Title: Peroxisomal biogenesis factor 19 (pex19), Danio rerio

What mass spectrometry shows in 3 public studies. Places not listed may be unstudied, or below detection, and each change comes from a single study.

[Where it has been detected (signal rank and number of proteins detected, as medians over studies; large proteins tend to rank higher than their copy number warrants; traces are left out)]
- liver — no. 1500 of 5200 (1 study)
- atrium — no. 2500 of 5300 (1 study)
- ventricle — no. 2600 of 5000 (1 study)
- larval trunk — no. 3400 of 5700 (1 study)